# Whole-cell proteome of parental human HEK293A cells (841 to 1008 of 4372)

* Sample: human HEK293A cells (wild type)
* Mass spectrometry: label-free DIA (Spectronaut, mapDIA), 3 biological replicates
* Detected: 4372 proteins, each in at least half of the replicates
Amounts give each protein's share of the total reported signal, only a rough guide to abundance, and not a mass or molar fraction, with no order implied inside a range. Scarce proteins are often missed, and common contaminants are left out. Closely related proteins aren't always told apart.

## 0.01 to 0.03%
* Alpha-centractin (ACTR1A)
* Actin-related protein 3 (ACTR3)
* Alpha-adducin (ADD1)
* Acireductone dioxygenase (ADI1)
* Adipose-secreted signaling protein (ADISSP)
* Adenylate kinase isoenzyme 1 (AK1)
* Adenylate kinase 4, mitochondrial (AK4)
* Acylamino-acid-releasing enzyme (APEH)
* ADP-ribosylation factor 4 (ARF4)
* ADP-ribosylation factor-like protein 2 (ARL2)
* Actin-related protein 2/3 complex subunit 1A (ARPC1A)
* Asparagine synthetase [glutamine-hydrolyzing] (ASNS)
* Sodium/potassium-transporting ATPase subunit beta-1 (ATP1B1)
* Large proline-rich protein BAG6 (BAG6)
* BolA-like protein 2 (BOLA2)
* eIF5-mimic protein 2 (BZW1)
* Cell adhesion molecule 1 (CADM1)
* Histone-arginine methyltransferase CARM1 (CARM1)
* Catalase (CAT)
* Cell cycle and apoptosis regulator protein 2 (CCAR2)
* Coiled-coil domain-containing protein 6 (CCDC6)
* Cytoskeleton-associated protein 5 (CKAP5)
* Clathrin light chain B (CLTB)
* 2',3'-cyclic-nucleotide 3'-phosphodiesterase (CNP)
* Catechol O-methyltransferase (COMT)
* Coatomer subunit gamma-1 (COPG1)
* COP9 signalosome complex subunit 2 (COPS2)
* COP9 signalosome complex subunit 3 (COPS3)
* COP9 signalosome complex subunit 4 (COPS4)
* Cytochrome c oxidase subunit 7A2, mitochondrial (COX7A2)
* Carboxypeptidase D (CPD)
* Cleavage and polyadenylation specificity factor subunit 7 (CPSF7)
* Crk-like protein (CRKL)
* Quinone oxidoreductase (CRYZ)
* C-terminal-binding protein 1 (CTBP1)
* C-terminal-binding protein 2 (CTBP2)
* CYFIP-related Rac1 interactor B (CYRIB)
* Acyl-CoA-binding protein (DBI)
* Drebrin (DBN1)
* DDB1- and CUL4-associated factor 7 (DCAF7)
* Protein DDI1 homolog 2 (DDI2)
* DNA fragmentation factor subunit alpha (DFFA)
* Diablo IAP-binding mitochondrial protein (DIABLO)
* Dihydrolipoyllysine-residue acetyltransferase component of pyruvate dehydrogenase complex, mitochondrial (DLAT)
* DnaJ homolog subfamily C member 9 (DNAJC9)
* Dihydropyrimidinase-related protein 2 (DPYSL2)
* Dr1-associated corepressor (DRAP1)
* Dual specificity protein phosphatase 3 (DUSP3)
* Enoyl-CoA delta isomerase 2 (ECI2)
* Evolutionarily conserved signaling intermediate in Toll pathway, mitochondrial (ECSIT)
* Enhancer of mRNA-decapping protein 4 (EDC4)
* EH domain-containing protein 1 (EHD1)
* Eukaryotic translation initiation factor 2A (EIF2A)
* Interferon-induced, double-stranded RNA-activated protein kinase (EIF2AK2)
* Eukaryotic translation initiation factor 3 subunit H (EIF3H)
* Eukaryotic translation initiation factor 3 subunit K (EIF3K)
* Eukaryotic translation initiation factor 4E (EIF4E)
* Eukaryotic translation initiation factor 5 (EIF5)
* Zinc phosphodiesterase ELAC protein 2 (ELAC2)
* Elongin-B (ELOB)
* Bifunctional glutamate/proline--tRNA ligase (EPRS1)
* Epidermal growth factor receptor kinase substrate 8-like protein 2 (EPS8L2)
* FAS-associated factor 1 (FAF1)
* FAS-associated factor 2 (FAF2)
* Phenylalanine--tRNA ligase alpha subunit (FARSA)
* rRNA 2'-O-methyltransferase fibrillarin (FBL)
* Mitochondrial fission 1 protein (FIS1)
* RNA-binding protein FXR1 (FXR1)
* Glucose-6-phosphate 1-dehydrogenase (G6PD)
* Galactokinase (GALK1)
* ATPase GET3 (GET3)
* Gamma-glutamylcyclotransferase (GGCT)
* Glyoxalase domain-containing protein 4 (GLOD4)
* Guanine nucleotide-binding protein G(I)/G(S)/G(T) subunit beta-1 (GNB1)
* Glutamate-rich WD repeat-containing protein 1 (GRWD1)
* 5'-deoxynucleotidase HDDC2 (HDDC2)
* Heme-binding protein 1 (HEBP1)
* Heme-binding protein 2 (HEBP2)
* Heterogeneous nuclear ribonucleoprotein A/B (HNRNPAB)
* Very-long-chain 3-oxoacyl-CoA reductase (HSD17B12)
* MICOS complex subunit MIC60 (IMMT)
* Inositol monophosphatase 1 (IMPA1)
* Importin-9 (IPO9)
* BTB/POZ domain-containing protein KCTD12 (KCTD12)
* KIF-binding protein (KIFBP)
* Kinesin light chain 2 (KLC2)
* Leucine--tRNA ligase, cytoplasmic (LARS1)
* Delta(14)-sterol reductase LBR (LBR)
* Galectin-3 (LGALS3)
* Alpha-2-macroglobulin receptor-associated protein (LRPAP1)
* U6 snRNA-associated Sm-like protein LSm8 (LSM8)
* Luc7-like protein 3 (LUC7L3)
* Mini-chromosome maintenance complex-binding protein (MCMBP)
* Mitofusin-1 (MFN1)
* Malectin (MLEC)
* Large ribosomal subunit protein mL37 (MRPL37)
* Small ribosomal subunit protein uS11m (MRPS11)
* DNA mismatch repair protein Msh2 (MSH2)
* DNA mismatch repair protein Msh6 (MSH6)
* Monofunctional C1-tetrahydrofolate synthase, mitochondrial (MTHFD1L)
* Exosome RNA helicase MTR4 (MTREX)
* Myb-binding protein 1A (MYBBP1A)
* Nicotinamide phosphoribosyltransferase (NAMPT)
* Condensin complex subunit 2 (NCAPH)
* NADH dehydrogenase [ubiquinone] iron-sulfur protein 2, mitochondrial (NDUFS2)
* NAD(P) transhydrogenase, mitochondrial (NNT)
* Cytosolic Fe-S cluster assembly factor NUBP1 (NUBP1)
* Cleavage and polyadenylation specificity factor subunit 5 (NUDT21)
* Nuclear pore complex protein Nup155 (NUP155)
* OCIA domain-containing protein 1 (OCIAD1)
* OCIA domain-containing protein 2 (OCIAD2)
* Obg-like ATPase 1 (OLA1)
* Succinyl-CoA:3-ketoacid coenzyme A transferase 1, mitochondrial (OXCT1)
* Protein PAXX (PAXX)
* PEST proteolytic signal-containing nuclear protein (PCNP)
* Programmed cell death protein 6 (PDCD6)
* Phosphoacetylglucosamine mutase (PGM3)
* Membrane-associated progesterone receptor component 2 (PGRMC2)
* Presequence protease, mitochondrial (PITRM1)
* RNA-binding protein PNO1 (PNO1)
* DNA polymerase alpha catalytic subunit (POLA1)
* DNA polymerase epsilon subunit 3 (POLE3)
* Protein phosphatase methylesterase 1 (PPME1)
* Serine/threonine-protein phosphatase PP1-gamma catalytic subunit (PPP1CC)
* Serine/threonine-protein phosphatase 4 catalytic subunit (PPP4C)
* Palmitoyl-protein thioesterase 1 (PPT1)
* DNA primase large subunit (PRIM2)
* Proteasome activator complex subunit 2 (PSME2)
* Poly(U)-binding-splicing factor PUF60 (PUF60)
* Pseudouridylate synthase 1 homolog (PUS1)
* Ras-related protein Rab-10 (RAB10)
* mRNA export factor RAE1 (RAE1)
* Ribonucleoprotein PTB-binding 1 (RAVER1)
* Retinoblastoma-like protein 1 (RBL1)
* ATP-dependent DNA helicase Q1 (RECQL)
* Ribonuclease H2 subunit A (RNASEH2A)
* Replication protein A 14 kDa subunit (RPA3)
* Small ribosomal subunit protein eS27 (RPS27)
* Small ribosomal subunit protein uS14 (RPS29)
* Ribosome-binding protein 1 (RRBP1)
* Monocarboxylate transporter 1 (SLC16A1)
* Tricarboxylate transport protein, mitochondrial (SLC25A1)
* Structural maintenance of chromosomes protein 1A (SMC1A)
* WD40 repeat-containing protein SMU1 (SMU1)
* Sorting nexin-2 (SNX2)
* Sorting nexin-5 (SNX5)
* Sorbitol dehydrogenase (SORD)
* Signal recognition particle subunit SRP68 (SRP68)
* Signal recognition particle subunit SRP72 (SRP72)
* Serrate RNA effector molecule homolog (SRRT)
* Serine/arginine-rich splicing factor 5 (SRSF5)
* Translocon-associated protein subunit alpha (SSR1)
* FACT complex subunit SSRP1 (SSRP1)
* Syntaxin-12 (STX12)
* FACT complex subunit SPT16 (SUPT16H)
* Tubulin-specific chaperone D (TBCD)
* Transducin-like enhancer protein 3 (TLE3)
* Ubiquitin-fold modifier-conjugating enzyme 1 (UFC1)
* Ubiquitin recognition factor in ER-associated degradation protein 1 (UFD1)
* Vesicle-associated membrane protein-associated protein B/C (VAPB)
* Synaptic vesicle membrane protein VAT-1 homolog (VAT1)
* Prefoldin subunit 3 (VBP1)
* Tryptophan--tRNA ligase, cytoplasmic (WARS1)
* WD repeat-containing protein 70 (WDR70)
* Exportin-5 (XPO5)
* Exportin-7 (XPO7)
* Exportin-T (XPOT)
* Zinc finger Ran-binding domain-containing protein 2 (ZRANB2)